Title: Aedes aegypti 5570230 (Ketoreductase domain-containing protein) [Q16ZI8]

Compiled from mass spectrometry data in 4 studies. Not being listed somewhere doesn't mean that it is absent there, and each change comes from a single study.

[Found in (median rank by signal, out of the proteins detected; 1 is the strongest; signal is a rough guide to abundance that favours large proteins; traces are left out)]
larva	rank 180 of 860 (1 study)
midgut	rank 390 of 2900 (1 study)
Aag-2 cells	rank 310 of 1400 (1 study)
Aag-2 cells (Aedes aegypti with Chikungunya virus)	rank 350 of 1300 (1 study)
embryo (Aedes aegypti with Wolbachia pipientis)	rank 330 of 1000 (1 study)

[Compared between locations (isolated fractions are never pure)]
early embryo vs testis, in Aedes aegypti: 5.7× higher (n=3)